== Rattus norvegicus Neutral ceramidase (Asah2) [Q91XT9] ==

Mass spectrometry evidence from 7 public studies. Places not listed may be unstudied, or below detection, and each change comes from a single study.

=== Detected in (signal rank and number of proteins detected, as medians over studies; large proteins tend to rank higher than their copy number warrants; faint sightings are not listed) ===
intestinal fluid	#53 of 480 (1 study)
urine	#940 of 1900 (1 study)
spinal cord	#3600 of 6200 (3 studies, 2400 to 4100)
kidney	#4600 of 7600 (2 studies, 4100 to 5000)
kidney tubules	#4100 of 5900 (1 study)
glomerulus	#4200 of 6200 (1 study)